Pseudomonas putida trxB Thioredoxin reductase [Q88PR2]

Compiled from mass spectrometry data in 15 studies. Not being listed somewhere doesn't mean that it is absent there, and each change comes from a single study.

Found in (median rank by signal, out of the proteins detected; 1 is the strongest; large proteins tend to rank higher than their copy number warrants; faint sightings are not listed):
- cultured cells — rank 330 of 2000 (14 studies, middle half 240 to 400)

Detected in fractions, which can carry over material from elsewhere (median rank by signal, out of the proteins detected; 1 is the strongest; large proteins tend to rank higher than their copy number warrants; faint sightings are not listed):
- cultured cells, membranes — rank 500 of 2400 (1 study)

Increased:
- 2-aminoethylphosphonate as sole phosphorus source vs low phosphate [membrane-enriched fraction of cultured Pseudomonas putida BIRD-1 ΔaepXVW mutant cells]: 3.4× (n=3)
- CRISPRi of PP_0812, PP_4189 vs control strain [Pseudomonas putida KT2440 isoprenol-producing CRISPRi strains]: 1.6× (n=3)

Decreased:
- 48 h vs 8 h in deepwell plates [Pseudomonas putida KT2440 engineered strain 2595]: 2.3× (n=3)
- 50 uM PQQ vs DMSO, start-phase culture [Pseudomonas putida KT2440 cells]: 2.2× (n=4)